Med9 (Mediator of RNA polymerase II transcription subunit 9) in Mus musculus

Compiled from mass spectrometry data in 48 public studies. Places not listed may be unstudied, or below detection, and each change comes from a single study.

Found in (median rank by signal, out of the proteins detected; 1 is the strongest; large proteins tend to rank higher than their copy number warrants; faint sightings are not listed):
* glomerulus; rank 2400 of 6300 (1 study)
* spermatocytes; rank 3300 of 7000 (1 study)
* hematopoietic progenitor cells; rank 3300 of 6600 (1 study)
* pluripotent stem cells; rank 3500 of 7000 (1 study)
* embryonic stem cells; rank 3100 of 5300 (10 studies, middle half 2700 to 4200)
* spermatogonia; rank 3700 of 7300 (1 study)
* BV-2 cells; rank 3800 of 7100 (2 studies)
* blood progenitor cells; rank 4300 of 8300 (1 study)
* mini-oocytes; rank 3700 of 6000 (1 study)
* fibroblasts; rank 3300 of 4800 (1 study)
* CD8+ T cells; rank 4300 of 7900 (1 study)
* small cell lung cancer cells; rank 3700 of 5700 (1 study)
* immortalized bone marrow-derived macrophages; rank 3600 of 5100 (1 study)
* round spermatids; rank 3900 of 6100 (2 studies, 3400 to 4500)
* spinal cord stem cell cultures; rank 4400 of 7700 (1 study)
* ovary; rank 4500 of 7900 (1 study)
* T cells; rank 4200 of 6800 (2 studies, 4100 to 4300)
* pancreatic cancer cells; rank 4300 of 7100 (1 study)
* embryonic fibroblasts; rank 4500 of 7700 (3 studies, 4000 to 5500)
* hepatoma cells; rank 4800 of 8600 (1 study)
* Ba/F3 cells; rank 4000 of 5700 (1 study)
* B16-F10 cells; rank 4500 of 7400 (1 study)
* microglia; rank 4200 of 6300 (1 study)
* astrocytes; rank 4300 of 6200 (1 study)
* testis; rank 5400 of 9600 (2 studies, 5200 to 5600)
* MutuDC cells; rank 4500 of 6400 (1 study)
* kidney; rank 4700 of 6800 (1 study)
* spleen; rank 5200 of 8100 (2 studies, 5100 to 5300)
* brain; rank 7300 of 11000 (1 study)

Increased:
* activated vs naive [primary B cells from mouse lymph nodes]: quantified only in Activated control (n=3)
* anti-CD40 + IL-4 (40 h) vs naive [B cells purified from lymph nodes of adult C57BL/6 mice]: quantified only in CD40 + IL-4 (n=3)
* anti-IgM (40 h) vs naive [B cells purified from lymph nodes of adult C57BL/6 mice]: quantified only in IgM (n=3)
* anti-IgM + anti-CD40 (40 h) vs naive [B cells purified from lymph nodes of adult C57BL/6 mice]: quantified only in IgM + CD40 (n=3)
* anti-IgM + anti-CD40 + IL-4 (40 h) vs naive [B cells purified from lymph nodes of adult C57BL/6 mice]: quantified only in IgM + CD40 + IL-4 (n=3)
* anti-IgM + IL-4 (40 h) vs naive [B cells purified from lymph nodes of adult C57BL/6 mice]: quantified only in IgM + IL-4 (n=3)
* wild-type Citrobacter rodentium infection vs uninfected [intestinal epithelial cells isolated from the colon of mice]: 1.5x (n=2)

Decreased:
* 24 h starvation vs untreated [cultured Kras-driven mouse cancer cells (PMXS vector control line)]: 1.4x (n=3)
* postnatal day 5 vs day 2 [oocytes isolated from mouse ovaries]: 2.4x (n=6)
* 24 h 2D culture of primary hepatocytes vs whole liver [primary hepatocytes isolated from liver of adult male C57BL/6NTac mice and 2D-cultured vs liver of adult male C57BL/6NTac mice]: 2.5x (n=8)
* round spermatids vs late diplotene spermatocytes [sorted male germ cells from mouse testis]: 1.9x (n=3)
* early diplotene vs late pachytene spermatocytes [sorted male germ cells from mouse testis]: 2.1x (n=3)
* 4 weeks vs 1 week of age [spleen of C57BL/6J mice]: 1.5x (n=10)

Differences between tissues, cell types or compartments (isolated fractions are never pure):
* kidney vs liver, ZT4 [Mus musculus nuclear extract]: 2x higher (n=3)